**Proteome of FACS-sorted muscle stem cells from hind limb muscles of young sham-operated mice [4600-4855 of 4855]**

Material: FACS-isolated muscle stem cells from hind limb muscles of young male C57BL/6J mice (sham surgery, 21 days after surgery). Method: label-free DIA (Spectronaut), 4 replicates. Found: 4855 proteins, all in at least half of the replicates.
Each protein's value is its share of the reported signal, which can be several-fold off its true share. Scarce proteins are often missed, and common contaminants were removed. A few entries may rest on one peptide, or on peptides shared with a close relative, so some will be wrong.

• Art3	6.1 ppm
• Ppp2r1b	6 ppm
• Arl15	6 ppm
• Pop7	5.9 ppm
• Pik3c3	5.9 ppm, found in 3 of 4
• Nol3	5.9 ppm
• Pno1	5.9 ppm
• Itch	5.9 ppm
• Srfbp1	5.8 ppm
• Zkscan1	5.8 ppm
• Med12	5.8 ppm
• Adcy2	5.8 ppm
• Atp6v0a1	5.8 ppm, found in 3 of 4
• Mindy2	5.8 ppm
• Nefh	5.8 ppm, found in 3 of 4
• Sds	5.7 ppm, found in 3 of 4
• Casp7	5.7 ppm, found in 3 of 4
• Sgpp1	5.7 ppm
• Mrpl38	5.7 ppm, found in 3 of 4
• Ap4s1	5.7 ppm, found in 3 of 4
• Afap1l2	5.6 ppm, found in 3 of 4
• Ergic2	5.6 ppm, found in 3 of 4
• Dtna	5.6 ppm
• Yaf2	5.6 ppm
• Wdr47	5.6 ppm
• Ndufaf4	5.6 ppm, found in 3 of 4
• Atp7a	5.6 ppm, found in 3 of 4
• Ddx52	5.6 ppm
• Kpna2	5.6 ppm
• Trio	5.6 ppm
• Wipi2	5.6 ppm, found in 2 of 4
• Slc25a42	5.5 ppm
• Fgfr4	5.5 ppm
• Psmd10	5.5 ppm, found in 3 of 4
• Pign	5.5 ppm
• Pde1b	5.5 ppm
• Stx16	5.4 ppm
• Aplf	5.4 ppm, found in 3 of 4
• Sirpa	5.4 ppm
• Abcb11	5.4 ppm, found in 3 of 4
• Esr1	5.4 ppm
• Usp24	5.4 ppm, found in 3 of 4
• Asap1	5.4 ppm
• Kif3a	5.3 ppm
• Rmnd5a	5.3 ppm
• Msh3	5.3 ppm, found in 3 of 4
• Znf598	5.3 ppm
• Nsmce2	5.3 ppm, found in 3 of 4
• Acbd5	5.3 ppm, found in 3 of 4
• Tdp1	5.2 ppm
• Gxylt2	5.2 ppm
• Wipi1	5.2 ppm
• Ep300	5.2 ppm
• Cog1	5.1 ppm
• Tap1	5.1 ppm
• C1s2/C1s1	5.1 ppm
• Eogt	5.1 ppm, found in 3 of 4
• Armcx2	5 ppm
• Nmnat1	5 ppm, found in 2 of 4
• Polr3b	5 ppm, found in 3 of 4
• Rfc5	5 ppm
• Ifit1	5 ppm
• Galnt17	5 ppm
• Galt	5 ppm, found in 3 of 4
• Dnm3	5 ppm
• Dap3	5 ppm
• Bsdc1	4.9 ppm
• Slc25a10	4.9 ppm
• Gtf3c6	4.9 ppm
• Wdr45b	4.9 ppm, found in 3 of 4
• Mrpl30	4.9 ppm, found in 3 of 4
• Arhgap29	4.9 ppm
• Tbc1d23	4.9 ppm, found in 2 of 4
• Lrba	4.9 ppm
• Bbx	4.9 ppm, found in 3 of 4
• Fkbp11	4.9 ppm, found in 2 of 4
• Isg15	4.9 ppm, found in 3 of 4
• Ptprf	4.9 ppm, found in 3 of 4
• Use1	4.8 ppm
• Spen	4.8 ppm
• Cwf19l2	4.8 ppm
• Fggy	4.8 ppm
• Exd2	4.8 ppm
• Mapk8	4.7 ppm
• Ubr2	4.7 ppm
• Itga3	4.7 ppm, found in 3 of 4
• Naf1	4.7 ppm
• Ctc1	4.7 ppm, found in 3 of 4
• Kansl3	4.6 ppm
• Tor3a	4.6 ppm, found in 3 of 4
• Ofd1	4.6 ppm
• Mtcl2	4.6 ppm
• Ercc1	4.6 ppm, found in 3 of 4
• Zer1	4.6 ppm
• rp9	4.6 ppm
• Ngfr	4.6 ppm, found in 2 of 4
• Mrpl57	4.6 ppm, found in 3 of 4
• Igfbp5	4.6 ppm, found in 3 of 4
• Pelo	4.5 ppm
• Gle1	4.5 ppm
• Eif4e2	4.5 ppm
• Eri1	4.5 ppm, found in 2 of 4
• Hacl1	4.5 ppm
• Armh3	4.5 ppm
• Noc4l	4.5 ppm, found in 3 of 4
• Snx24	4.4 ppm, found in 3 of 4
• Hspb6	4.4 ppm, found in 3 of 4
• Dnah8	4.4 ppm
• S100a3	4.4 ppm, found in 2 of 4
• Xpa	4.4 ppm, found in 2 of 4
• Actr6	4.3 ppm, found in 3 of 4
• Mest	4.3 ppm, found in 3 of 4
• Oxnad1	4.3 ppm
• Neo1	4.3 ppm, found in 3 of 4
• Ppfibp2	4.3 ppm
• Fgf1	4.3 ppm
• Hal	4.3 ppm, found in 2 of 4
• Vps53	4.2 ppm, found in 3 of 4
• Hectd1	4.2 ppm
• Eef2k	4.1 ppm
• Mrpl49	4.1 ppm
• Brd8	4.1 ppm, found in 3 of 4
• Ifit3	4.1 ppm, found in 2 of 4
• Pstpip2	4.1 ppm
• Gimap4	4 ppm, found in 3 of 4
• Prkcd	4 ppm, found in 2 of 4
• Cpe	4 ppm, found in 3 of 4
• Cdk12	4 ppm
• Gnl3l	4 ppm, found in 3 of 4
• Arap1	4 ppm
• Hspb7	3.9 ppm, found in 3 of 4
• Edem3	3.9 ppm, found in 3 of 4
• Tanc1	3.9 ppm
• Grk6/Grk5	3.8 ppm, found in 2 of 4
• Colec12	3.8 ppm
• Pex5	3.8 ppm, found in 3 of 4
• Rftn1	3.7 ppm
• Unkl	3.7 ppm
• Eed	3.6 ppm, found in 3 of 4
• S100b	3.6 ppm, found in 3 of 4
• Tspan31	3.6 ppm, found in 3 of 4
• Prim2	3.6 ppm
• Gap43	3.6 ppm
• Q9CYI0, Protein Njmu-R1	3.6 ppm, found in 3 of 4
• Bag4	3.6 ppm, found in 3 of 4
• Sdr9c7	3.6 ppm
• Arfrp1	3.6 ppm
• Atxn3	3.5 ppm
• Tmem126a	3.5 ppm
• Tfeb	3.5 ppm
• Ddx55	3.5 ppm, found in 3 of 4
• Ric1	3.5 ppm
• Mrps18b	3.4 ppm
• Lama3	3.4 ppm
• Pkia	3.4 ppm
• Snx21	3.4 ppm, found in 3 of 4
• Rbm34	3.4 ppm, found in 3 of 4
• Rab43	3.4 ppm, found in 3 of 4
• Ddx31	3.4 ppm
• Kif13a	3.3 ppm
• Sik3	3.3 ppm, found in 3 of 4
• Sorl1	3.3 ppm, found in 3 of 4
• Me1	3.2 ppm, found in 3 of 4
• Plpp1	3.2 ppm, found in 3 of 4
• S100a1	3.2 ppm, found in 3 of 4
• Piezo1	3.2 ppm
• Nab2	3.2 ppm, found in 3 of 4
• Ipo8	3.1 ppm, found in 2 of 4
• Znf431/Zfp2/Znf329/…	3.1 ppm, found in 2 of 4
• Yars2	3.1 ppm, found in 3 of 4
• Mms19	3.1 ppm, found in 3 of 4
• Coq10b	3 ppm, found in 2 of 4
• Inpp4a	3 ppm, found in 2 of 4
• Esf1	3 ppm, found in 3 of 4
• Cstf2t	3 ppm
• Lmbrd2	2.9 ppm, found in 3 of 4
• Lpl	2.9 ppm, found in 2 of 4
• Cntfr	2.9 ppm
• Lims2	2.9 ppm, found in 3 of 4
• Stard13	2.9 ppm
• Crppa	2.8 ppm
• Runx1	2.8 ppm, found in 3 of 4
• Ehmt2	2.8 ppm, found in 2 of 4
• Rbm43	2.8 ppm, found in 3 of 4
• Ppfia3/Ppfia2	2.8 ppm, found in 3 of 4
• Casc3	2.8 ppm
• Gpnmb	2.8 ppm, found in 2 of 4
• Mtmr12	2.7 ppm, found in 2 of 4
• Krcc1	2.7 ppm, found in 3 of 4
• Prkd2	2.7 ppm
• Atp2c1	2.7 ppm, found in 2 of 4
• Med31	2.7 ppm
• Ltv1	2.6 ppm, found in 3 of 4
• Rabggta	2.6 ppm
• Tmem129	2.6 ppm, found in 2 of 4
• Isoc2b	2.6 ppm
• Tmem231	2.6 ppm, found in 3 of 4
• C2cd5	2.5 ppm, found in 3 of 4
• Limd2	2.4 ppm, found in 2 of 4
• Mrpl10	2.4 ppm
• Naprt	2.4 ppm, found in 3 of 4
• Nedd1	2.3 ppm, found in 3 of 4
• Usp34	2.3 ppm
• Actr8	2.3 ppm, found in 2 of 4
• Nbea	2.3 ppm
• Riok2	2.2 ppm
• Sox10	2.2 ppm, found in 2 of 4
• Smad1	2.2 ppm, found in 3 of 4
• Fads1	2.2 ppm, found in 3 of 4
• Pip5k1c	2.1 ppm, found in 2 of 4
• Nme7	2 ppm, found in 2 of 4
• Egr1	2 ppm, found in 2 of 4
• Cpa3	1.8 ppm, found in 3 of 4
• Prkci	1.8 ppm, found in 2 of 4
• Yif1a	1.8 ppm, found in 2 of 4
• Rasa4	1.8 ppm, found in 2 of 4
• Cfap36	1.7 ppm, found in 3 of 4
• Fndc3a	1.7 ppm, found in 2 of 4
• Cog4	1.7 ppm
• Gga2	1.7 ppm, found in 3 of 4
• Plscr4	1.6 ppm, found in 3 of 4
• Gtf2h3	1.6 ppm, found in 2 of 4
• Parp2	1.5 ppm, found in 3 of 4
• Smg7	1.5 ppm, found in 2 of 4
• Thtpa	1.5 ppm, found in 2 of 4
• Taf7	1.5 ppm, found in 3 of 4
• Fbxo30	1.4 ppm, found in 3 of 4
• Dpp9	1.4 ppm, found in 2 of 4
• Tax1bp1	1.4 ppm, found in 2 of 4
• Thap12	1.3 ppm, found in 3 of 4
• Rbm12b1	1.3 ppm, found in 3 of 4
• Nxn	1.2 ppm, found in 2 of 4
• Ercc4	1.1 ppm, found in 3 of 4
• Recql	1.1 ppm
• Mcrs1	1.1 ppm, found in 2 of 4
• Tmem176b	0.94 ppm, found in 2 of 4
• Scoc	0.93 ppm, found in 2 of 4
• Gstm3	0.89 ppm, found in 2 of 4
• Ankrd2	0.87 ppm, found in 2 of 4
• Galns	0.75 ppm, found in 2 of 4
• Dync2li1	0.68 ppm, found in 2 of 4
• Mup17/Mup6/Mup11/…	0.66 ppm, found in 2 of 4
• Tent4b	0.55 ppm, found in 3 of 4
• Cdon	0.51 ppm, found in 2 of 4
• Gorasp1	0.51 ppm, found in 2 of 4
• Nsrp1	0.5 ppm, found in 3 of 4
• Srd5a3	0.46 ppm, found in 2 of 4
• Tnrc6c	0.43 ppm, found in 2 of 4
• Khdc4	0.43 ppm, found in 2 of 4
• Rhoq	0.39 ppm, found in 2 of 4
• Tnfaip8	0.38 ppm, found in 2 of 4
• Calhm5	0.38 ppm, found in 2 of 4
• Xirp1	0.3 ppm, found in 2 of 4
• Znf865	0.26 ppm
• Polr1a	0.18 ppm, found in 2 of 4
• Bad	0.00021 ppm, found in 2 of 4